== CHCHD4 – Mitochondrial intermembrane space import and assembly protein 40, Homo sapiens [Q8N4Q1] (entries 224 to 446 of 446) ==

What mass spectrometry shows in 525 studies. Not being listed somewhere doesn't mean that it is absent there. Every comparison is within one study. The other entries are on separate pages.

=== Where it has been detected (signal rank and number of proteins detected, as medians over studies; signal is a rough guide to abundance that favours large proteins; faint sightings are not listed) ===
* LPS141 cells | rank 3900 of 8200 (1 study)
* mature monocyte-derived dendritic cells | rank 2600 of 3800 (1 study)
* cardiac endothelial cells | rank 3900 of 8400 (1 study)
* OE33 cells | rank 2900 of 4600 (2 studies, 2300 to 3600)
* VCaP cells | rank 3600 of 7100 (1 study)
* JHOC-5 cells | rank 3600 of 6900 (2 studies, 3200 to 4000)
* naive T cells | rank 3200 of 5400 (1 study)
* liver endothelial cells | rank 4000 of 8400 (1 study)
* Huh7 cells | rank 3800 of 7600 (7 studies, 870 to 4900)
* KYSE-270 cells | rank 3900 of 8300 (1 study)
* RC-K8 cells | rank 3800 of 7800 (1 study)
* HepG2 cells | rank 3700 of 7300 (9 studies, middle half 3100 to 4500)
* BT-549 cells | rank 3600 of 7000 (3 studies, 1800 to 3700)
* transplanted colon organoids | rank 3000 of 4700 (1 study)
* LS174T cells | rank 3000 of 4700 (2 studies, 1800 to 4200)
* induced pluripotent stem cells | rank 3800 of 7800 (7 studies, 1800 to 5100)
* HUVEC | rank 3800 of 7500 (4 studies, 2900 to 5100)
* OPM-2 cells | rank 3900 of 8100 (1 study)
* T2 cells | rank 3000 of 4700 (1 study)
* kidney cortex | rank 3000 of 4600 (2 studies, 2000 to 4000)
* blood platelets | rank 2800 of 4100 (1 study)
* aortic endothelial cells | rank 4100 of 8600 (1 study)
* DKFZ-BT40 cells | rank 3300 of 5600 (1 study)
* Capan-2 cells | rank 3100 of 4900 (1 study)
* liver sinusoidal endothelial cells | rank 3700 of 6800 (1 study)
* blood outgrowth endothelial cells | rank 4000 of 8300 (1 study)
* hepatic stellate cells | rank 3500 of 6400 (1 study)
* ovarian tumor | rank 3800 of 7300 (3 studies, 1900 to 4000)
* U1 cells (Homo sapiens with Human immunodeficiency virus 1) | rank 3600 of 6400 (1 study)
* SNU-C5 cells (Homo sapiens with Escherichia coli) | rank 4300 of 9100 (1 study)
* 1321N1 cells | rank 4700 of 11000 (1 study)
* Calu-3 cells (Homo sapiens with Severe acute respiratory syndrome coronavirus 2) | rank 3900 of 7400 (3 studies, 3800 to 5000)
* pancreas | rank 3500 of 6200 (1 study)
* SU.86.86 cells | rank 4000 of 7900 (1 study)
* kidney endothelial cells | rank 4200 of 8500 (1 study)
* BT-20 cells | rank 4100 of 8100 (1 study)
* HT-1080 cells | rank 4100 of 8200 (3 studies, 2900 to 4900)
* OVCAR-8 cells | rank 3600 of 6300 (2 studies, 3400 to 3800)
* HAP1 cells | rank 3700 of 6700 (6 studies, 1600 to 5800)
* SNU-C5 cells | rank 4100 of 8000 (1 study)
* T-ALL cells | rank 3900 of 7500 (1 study)
* bronchial epithelial cells | rank 3400 of 5500 (1 study)
* KBM-7 cells | rank 4000 of 7500 (1 study)
* A549 cells (Homo sapiens with Influenza B virus) | rank 3400 of 5300 (1 study)
* brain endothelial cells | rank 4300 of 8500 (1 study)
* cultured breast cell line | rank 3900 of 6900 (1 study)
* SK-MEL-28 cells | rank 4800 of 11000 (1 study)
* Calu-3 cells | rank 4000 of 7400 (2 studies, 3400 to 4600)
* Ewing sarcoma cells | rank 4000 of 7300 (1 study)
* DAOY cells | rank 3900 of 7000 (1 study)
* DKFZ-BT66 cells | rank 3600 of 5700 (1 study)
* HCCLM3 cells | rank 3600 of 5800 (1 study)
* bronchial epithelial cells (Homo sapiens with Severe acute respiratory syndrome-related coronavirus) | rank 3500 of 5400 (1 study)
* SK-N-BE(2) cells (Homo sapiens with Human alphaherpesvirus 3) | rank 3500 of 5600 (1 study)
* CD4+CCR6+ T cells | rank 3300 of 5000 (1 study)
* iPSC-derived neural cells | rank 4300 of 8300 (1 study)
* H441 cells | rank 4200 of 7600 (1 study)
* AsPC-1 cells | rank 3900 of 6700 (1 study)
* bronchial epithelial cells (Homo sapiens with Severe acute respiratory syndrome coronavirus 2) | rank 3500 of 5400 (1 study)
* AML blasts | rank 3400 of 5000 (1 study)
* colon mucosa | rank 3400 of 4900 (1 study)
* Caco-2 cells (Homo sapiens with Severe acute respiratory syndrome coronavirus 2) | rank 3700 of 5900 (2 studies, 3000 to 4400)
* SH-SY5Y cells | rank 4500 of 8700 (7 studies, 2900 to 5700)
* cancer cell lines | rank 4100 of 7300 (1 study)
* pancreatic tumor | rank 4400 of 8200 (2 studies, 4100 to 4600)
* embryoid bodies | rank 4700 of 9500 (1 study)
* colorectal adenoma | rank 3900 of 6300 (2 studies, 3600 to 4100)
* lung | rank 4900 of 9800 (2 studies, 4700 to 5000)
* HEL cells | rank 3600 of 5500 (1 study)
* fibroblasts (Homo sapiens with human cytomegalovirus) | rank 4000 of 6600 (1 study)
* UM-UC-3 cells | rank 3600 of 5200 (1 study)
* SK-MEL-147 cells | rank 4400 of 8000 (1 study)
* bone marrow mesenchymal stromal cells | rank 3800 of 5800 (1 study)
* fibroblasts (Homo sapiens with Murine respirovirus) | rank 4300 of 7300 (1 study)
* pancreatic cancer cells | rank 4000 of 6300 (1 study)
* NALM-6 cells | rank 4500 of 8100 (1 study)
* mesenchymal stem cells | rank 4400 of 7500 (1 study)
* iPSC-derived retinal pigment epithelium | rank 4400 of 7600 (1 study)
* IMR-90 cells | rank 4600 of 8100 (1 study)
* medulloblastoma | rank 4300 of 7200 (1 study)
* GAMG cells | rank 4200 of 7000 (2 studies, 3900 to 4600)
* gastric cancer cell lines | rank 4400 of 7500 (1 study)
* valve interstitial cells | rank 4500 of 7600 (1 study)
* JJN-3 cells | rank 4700 of 8400 (1 study)
* A2780 cells | rank 4400 of 7300 (3 studies, 2900 to 4700)
* iPSC-derived neuronal cells | rank 4600 of 7600 (1 study)
* LX-2 cells | rank 4500 of 7300 (2 studies, 4400 to 4500)
* A673 cells | rank 4200 of 6300 (1 study)
* OV231 cells | rank 4400 of 7200 (1 study)
* foreskin fibroblasts | rank 4500 of 7200 (1 study)
* ovarian clear cell carcinoma cells | rank 4100 of 6100 (1 study)
* HT-29 cells | rank 5200 of 9400 (2 studies, 4900 to 5400)
* SKOV3-IP1 cells | rank 4200 of 6300 (1 study)
* fibroblasts | rank 4600 of 7500 (2 studies, 4200 to 5100)
* HPAC cells | rank 4200 of 6100 (1 study)
* TT cells | rank 4800 of 8100 (1 study)
* NCI-H660 cells | rank 5300 of 9500 (1 study)
* hESC-derived organoids | rank 4600 of 7200 (1 study)
* GSC456 glioblastoma stem cells | rank 4600 of 7000 (1 study)
* liver metastasis | rank 4600 of 7000 (1 study)
* ARPE-19 cells | rank 5000 of 8300 (1 study)
* LM2 cells | rank 4700 of 7100 (1 study)
* MEL202 R625G-DEG cells | rank 4900 of 7900 (1 study)
* H1299 cells | rank 4700 of 7300 (3 studies, 2800 to 4900)
* U2OS cells | rank 4900 of 7700 (4 studies, 2800 to 5200)
* HFFF-TERT fibroblasts (Homo sapiens with human cytomegalovirus) | rank 4800 of 7300 (1 study)
* kidney tubular epithelial cells | rank 5400 of 9200 (1 study)
* MDA-MB-468 cells | rank 4900 of 7400 (2 studies, 2800 to 7100)
* KCNR cells | rank 5500 of 8700 (1 study)
* head and neck squamous cell carcinoma tumor | rank 5700 of 9200 (1 study)
* Mast97 cells | rank 5800 of 8700 (1 study)
* Merkel cell carcinoma xenograft tumor (Homo sapiens with Mus musculus) | rank 6600 of 11000 (1 study)

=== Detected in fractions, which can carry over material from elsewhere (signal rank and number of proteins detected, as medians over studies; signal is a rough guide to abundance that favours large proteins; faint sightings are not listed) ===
* HEK293T cells, mitochondria | rank 120 of 2800 (1 study)
* K562 cells, mitochondria insoluble fraction | rank 200 of 2700 (1 study)
* HEK293 cells, mitochondria | rank 400 of 3400 (3 studies, 310 to 430)
* K562 cells, mitochondria soluble fraction | rank 320 of 2200 (1 study)
* HAP1 cells, mitochondria | rank 440 of 2700 (1 study)
* HCT116 cells, mitochondria | rank 510 of 2700 (1 study)
* HEK293 cells, nucleoplasm | rank 680 of 4000 (1 study)
* K562 cells, mitochondria | rank 760 of 3100 (1 study)
* SW480 cells, culture medium | rank 970 of 5100 (1 study)
* hippocampus, RIPA buffer extract | rank 930 of 4200 (1 study)
* MDA-MB-231 cells, membranes | rank 1000 of 4300 (1 study)
* IMR-5 cells, plasma membrane | rank 1200 of 4500 (1 study)

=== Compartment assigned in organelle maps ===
* mitochondrion | NCI-H1975 cells, NCI-H727 cells, Flp-In 293 cells, MRC-5 cells, fibroblasts, liver, HEK293 cells, SGBS adipocytes, iPSC-CMs, A549 cells

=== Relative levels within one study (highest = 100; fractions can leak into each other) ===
* SK-BR-3 cells 100, BT-549 cells 80, LCC2 cells 78, HCC1954 cells 52, down to HCC70 cells 31
* hepatocytes 100, Kupffer cells 14, liver sinusoidal endothelial cells 8, hepatic stellate cells 7
* HEL92.1.7 cells 100, U-937 cells 63, SIG-M5 cells 61, OCI-AML2 cells 58, down to THP-1 cells 26
* G-361 cells 100, SK-MEL-3 cells 94, A375 cells 69, SH-4 cells 58, down to RPMI-7951 cells 37
* A3 cells 100, MN-60 cells 80, Jurkat cells 78, RPMI-8402 cells 77, down to HPB-ALL cells 31
* KYSE-270 cells 100, SU.86.86 cells 93, TT cells 57, COR-L24 cells 3
* Jurkat cells 100, K562 cells 90, SK-MEL-2 cells 64, NCI-H1975 cells 54, down to A431 cells 18
* MIA PaCa-2 cells 100, SW1990 cells 57, AsPC-1 cells 23, HPAC cells 17, down to Panc 10.05 cells 2
* K562 cells 100, RKO cells 57, HEK293 cells 39, LNCaP cells 25, down to U2OS cells 2
* fractions of MDA-MB-231 cells: motile vesicles 100, blebbisomes 42, large extracellular vesicles 16

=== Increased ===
* 22Rv1 prostate cancer cells vs benign RWPE-1 cells, both in MEM — human 22Rv1 prostate cancer cells vs human RWPE-1 benign prostate epithelial cells — 2.5-fold (n=3)
* thalidomide-degrader-resistant vs parental — human A1847 ovarian cancer cells — 1.6-fold (n=4)
* PR8 virus with NS1 F103/M106 infection vs mock — human A549 cells — 1.5-fold (n=6)
* STM METTL3 inhibitor vs DMSO — cultured human cells — 1.4-fold (n=4)
* 40 µM berberine vs DMSO control — human HCT116 colon cancer cells — 2-fold (n=3, technical repeats)
* hypoxia (1% O2, 1 week) vs normoxia (21% O2) — human HEK293 wild-type cells — 2.3-fold (n=3)
* cPDS vs untreated — human HEK293T cells — 1.9-fold (n=5)
* HCMV infection (72 h) vs mock, in wild-type cells — human HFF-1 foreskin fibroblasts — 1.7-fold (n=4)
* HCMV infection (72 h) vs mock, in ZAP knockout cells — human HFF-1 foreskin fibroblasts — 1.7-fold (n=4)
* narciclasine (24 h) vs DMSO — human HMC3 microglial cells — 2.3-fold (n=3)
* Torin2 (24 h) vs DMSO — human HMC3 microglial cells — 3.3-fold (n=3)
* day 1 vs day 0 of neuronal differentiation — H9 human embryonic stem cells differentiating into induced neurons by NGN2 induction — 2-fold (n=2)
* day 2 vs day 0 of neuronal differentiation — H9 human embryonic stem cells differentiating into induced neurons by NGN2 induction — 1.8-fold (n=2)
* day 4 vs day 0 of neuronal differentiation — H9 human embryonic stem cells differentiating into induced neurons by NGN2 induction — 1.8-fold (n=2)
* day 6 vs day 0 of neuronal differentiation — H9 human embryonic stem cells differentiating into induced neurons by NGN2 induction — 2.1-fold (n=2); this study has 4 more such comparisons
* iPSC 201B7 vs parental dermal fibroblasts — human induced pluripotent stem cells 201B7 vs human dermal fibroblasts HDF1388 in culture — 2.4-fold (n=3)
* erdafitinib-resistant vs parental — human JMSU1 bladder cancer cells — 1.6-fold (n=3)
* PMA vs untreated, in SNORD91A-inactivated cells — human K562 cells with SNORD91A gene inactivated — 1.5-fold (n=4)
* differentiation day 3 (72 h) vs proliferating myoblasts (day -1) — immortalized human KM155C25 skeletal muscle satellite cells — 1.8-fold (n=3)
* differentiation day 4 (96 h) vs proliferating myoblasts (day -1) — immortalized human KM155C25 skeletal muscle satellite cells — 2.1-fold (n=3)
* LNCaP prostate cancer cells vs benign RWPE-1 cells, both in MEM — human LNCaP prostate cancer cells vs human RWPE-1 benign prostate epithelial cells — 1.9-fold (n=3)
* co-culture with neural progenitor cells vs spheroids alone — human MCF-7 breast cancer cells FACS-sorted from 3D spheroids — 6.4-fold (n=4)
* tamoxifen-resistant (TAMR) vs parental, both serum-starved and unstimulated — human MCF7 breast cancer cells — 2.6-fold (n=3)
* tamoxifen-resistant (TAMR) cells with 4-hydroxytamoxifen vs parental cells in normal medium — human MCF7 breast cancer cells — 2.3-fold (n=3)
* E14 (1 µM, 18 h) vs DMSO — human MM.1S multiple myeloma cells — 2-fold (n=4)
* interferon gamma (M1 polarisation) vs M-CSF-only control — surface proteins of human monocyte-derived macrophages differentiated in culture from CD14+ blood monocytes — 1.8-fold (n=2)
* day 59 duct-like organoids vs day 13 pancreatic progenitors — pancreatic cells differentiated in vitro from human embryonic stem cell line HUES8 — 1.4-fold (n=3)
* 500 nM brequinar (7 days) vs DMSO — human PaTu-8902 pancreatic cancer cells — 1.4-fold (n=3)
* 5 uM brequinar (24 h) vs DMSO — human PaTu-8988T pancreatic cancer cells — 1.7-fold (n=3)
* retinoic acid in 10% FBS for 6 days vs undifferentiated — human SH-SY5Y neuroblastoma cells — 1.7-fold (n=3)
* differentiation for 10 days vs undifferentiated, wild type — human SH-SY5Y neuroblastoma cells — 2.4-fold (n=3)
* long-term endurance training vs untrained, in men — vastus lateralis skeletal muscle of adult men — 1.4-fold (n=9)
* long-term endurance training vs untrained, in women — vastus lateralis skeletal muscle of adult women — 1.3-fold (n=8)
* 500 nM decitabine vs untreated — human SKOV3-IP1 ovarian cancer cells — 1.6-fold (n=3)
* MVA infection (12 h) vs mock-infected (12 h) — PMA-differentiated human THP-1 macrophages — 1.4-fold (n=2)
* MVA infection with cytosine arabinoside (12 h) vs mock-infected (12 h) — PMA-differentiated human THP-1 macrophages — 1.4-fold (n=2)
* PMA-differentiated M0 macrophages vs undifferentiated THP-1 monocytes — PMA-differentiated human THP-1 macrophages vs human THP-1 cells — 1.9-fold (n=3)

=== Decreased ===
* ITM2B knockdown vs control — migrasomes purified from human 786-O renal carcinoma cells — 2.5-fold (n=3)
* 3D culture vs 2D culture — human C3A hepatocellular carcinoma cells — 1.6-fold (n=3)
* FBL knockdown vs scrambled control, 96 h — cultured human cells — 1.5-fold (n=3)
* COX6B1 knockout vs wild type — human HEK293 cells — 2.1-fold (n=3)
* AIFM1 knockout vs wild type — AIFM1 complex size-exclusion fractions (100-200 kDa) of lysates from human HEK293T cells — quantified only in Wild type (n=4)
* MG132 vs DMSO in cysteine-free medium — human HEK293T cells — 1.7-fold (n=4)
* MERS-CoV infection (24 h) vs mock — human Huh7 hepatoma cells — 1.6-fold (n=3)
* 10 mM FAC with copper vs untreated — human Huh7 hepatoma cells — 1.7-fold (n=4)
* 10 mM FAC with copper vs 10 mM FAC alone — human Huh7 hepatoma cells — 1.5-fold (n=4)
* day 7 of neuronal induction vs undifferentiated iPSCs — human iPSC-derived cells carrying doxycycline-inducible NGN2, cultured feeder-free — 1.7-fold (n=3)
* day 14 of neuronal induction vs undifferentiated iPSCs — human iPSC-derived cells carrying doxycycline-inducible NGN2, cultured feeder-free — 2.2-fold (n=3)
* day 60 vs day 5 of maturation, cTnC D65A mutant — human iPSC-derived cardiomyocytes — 2.1-fold (n=3)
* MYLIP knockdown vs non-targeting control — lysosomes isolated by Lyso-IP from human K562 CRISPRi cells (total lysosomal extract) — 1.4-fold (n=3)
* ATP6V1E1 knockdown vs non-targeting control — lysosomes isolated by Lyso-IP from human K562 CRISPRi cells (total lysosomal extract) — 1.4-fold (n=3)
* TGF-β1 (10 days) vs untreated — human MCF10A cells — 1.3-fold (n=2)
* TR-57 (150 nM, 48 h) vs DMSO vehicle — human MDA-MB-231 triple-negative breast cancer cells — 1.8-fold (n=11)
* dexamethasone plus spironolactone 10 µM vs solvent control — human MM1.S multiple myeloma cells — 1.6-fold (n=4)
* DOT1L inhibitor plus EZH2 inhibitor vs DMSO — human OCI-Ly8 diffuse large B cell lymphoma cells — 1.5-fold (n=4)
* DOT1L inhibitor plus EZH2 inhibitor vs DMSO — human SU-DHL-6 diffuse large B cell lymphoma cells — 2.4-fold (n=4)
* SW620 vs SW480 cells — human SW620 colorectal adenocarcinoma cells vs human SW480 colorectal adenocarcinoma cells — 1.3-fold (n=3)
* temozolomide for 6 days vs untreated — human U251 glioblastoma cells under continuous temozolomide treatment — 4.3-fold (n=5)

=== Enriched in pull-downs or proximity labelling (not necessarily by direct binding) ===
* 3xFLAG-AMBRA1 pull-down vs 3xFLAG alone — anti-FLAG pull-downs from human BT-12 atypical teratoid rhabdoid tumor cells — quantified only in BT12 AMBRA1 (n=5)
* 3xFLAG-AMBRA1 pull-down vs 3xFLAG alone, both with pevonedistat — anti-FLAG pull-downs from human BT-12 atypical teratoid rhabdoid tumor cells — 3.5-fold (n=5)
* 3xFLAG-AMBRA1 pull-down vs 3xFLAG alone — anti-FLAG pull-downs from human BT-16 atypical teratoid rhabdoid tumor cells — quantified only in BT16 AMBRA1 (n=5)
* 3xFLAG-AMBRA1 pull-down vs 3xFLAG alone, both with pevonedistat — anti-FLAG pull-downs from human BT-16 atypical teratoid rhabdoid tumor cells — 3.4-fold (n=5)
* 3xFLAG-AMBRA1 pull-down vs 3xFLAG alone, both with pevonedistat — anti-FLAG pull-downs from human CHLA-266 atypical teratoid rhabdoid tumor cells — 3.2-fold (n=5)
* COA7-Flag pull-down vs wild-type control pull-down, galactose medium — anti-FLAG pull-downs from DSP cross-linked human cultured cells — quantified only in COA7-Flag galactose (n=3)
* COA7-Flag pull-down vs wild-type control, Triton X-100 — anti-FLAG pull-downs from human cultured cells — 45-fold (n=3)
* APEX2-ULK1 vs APEX2 alone, both with FIP200 siRNA — APEX2 proximity-labelling streptavidin pull-downs from human HEK293 Flp-In T-REx cells — 3.4-fold (n=3)
* HA-ALR pull-down vs mock pull-down — anti-HA immunoprecipitates from human HEK293 Flp-In T-REx cells lysed under native conditions — quantified only in ALR-HA (n=4)
* HA-ALR pull-down vs mock pull-down — anti-HA immunoprecipitates from human HEK293 Flp-In T-REx cells lysed under denaturing conditions — quantified only in ALR-HA (n=4)
* Strep-ALR pull-down vs control pull-down — Strep affinity purifications from human HEK293 Flp-In T-REx cells lysed under denaturing conditions — quantified only in ALR-Strep (n=4)
* HA-CCDC127 pull-down vs mock, both in FAM136A knockout cells — anti-HA immunoprecipitates from human HEK293 Flp-In T-REx FAM136A knockout cells grown on glucose — quantified only in HA-CCDC127 (n=4)
* MIA40-Strep pull-down vs mock control pull-down — Strep pull-downs from human HEK Flp-In T-REx cells expressing MIA40-Strep vs Strep pull-downs from human HEK Flp-In T-REx cells expressing no bait (mock) — quantified only in MIA40-Strep (n=8)
* Halo-SAP25 1-200 pull-down vs Halo alone — Halo-tag affinity purifications from transiently transfected human 293T cells — quantified only in SAP25 1-200 (n=2)
* TwinStrep-AMPK alpha1 pull-down vs vector control pull-down — Strep affinity pull-downs from human HEK293T cells — 6.6-fold (n=3)
* 3xFLAG-DIDO1 pull-down vs empty vector — anti-FLAG pull-downs from human HEK293T cells transiently transfected with 3xFLAG constructs — quantified only in DIDO1 (n=3)
* 3xFLAG-DIDO2 pull-down vs empty vector — anti-FLAG pull-downs from human HEK293T cells transiently transfected with 3xFLAG constructs — quantified only in DIDO2 (n=3)
* 3xFLAG-DIDO3 pull-down vs empty vector — anti-FLAG pull-downs from human HEK293T cells transiently transfected with 3xFLAG constructs — quantified only in DIDO3 (n=3)
* 3xFLAG-DIDO3 ΔN pull-down vs empty vector — anti-FLAG pull-downs from human HEK293T cells transiently transfected with 3xFLAG constructs — quantified only in DIDO3 ΔN (n=3)
* 3xFLAG-DIDO3 ΔSPOC pull-down vs empty vector — anti-FLAG pull-downs from human HEK293T cells transiently transfected with 3xFLAG constructs — quantified only in DIDO3 ΔSPOC (n=3)
* AIFM1-HA pull-down vs mock — anti-HA pull-downs from human HEK293T AIFM1 knockout cells — quantified only in AIFM1-HA (n=4)
* ATG7(2) pull-down vs empty vector pull-down — anti-FLAG pull-downs from human Huh7 cells — quantified only in ATG7(2) bait (n=3)

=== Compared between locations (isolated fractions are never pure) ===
* membrane/organelle fraction vs cytosol, resting cells — Homo sapiens CD4+ T cells — 9.3-fold higher (n=3)
* foreskin fibroblasts vs H9 embryonic stem cells — Homo sapiens — 1.5-fold lower (n=3)
* hepatic stellate cells vs hepatocytes — Homo sapiens — 10-fold lower (n=3)
* liver sinusoidal endothelial cells vs hepatocytes — Homo sapiens — 12-fold lower (n=3)
* MoVes vs small EVs — extracellular vesicles from human MDA-MB-231 breast cancer cells — quantified only in MoVes (n=3)
* hSYN1::dTomato+ neurons vs SOX2::EGFP+ progenitors at day 60 — Homo sapiens — 1.4-fold higher (n=3)
* hSYN1::dTomato+ neurons vs SOX2::EGFP+ progenitors at day 120 — Homo sapiens — 1.4-fold higher (n=3)
* PC3 vs 22RV1 cells, both vehicle controls in full medium — Homo sapiens — 2.8-fold lower (n=2)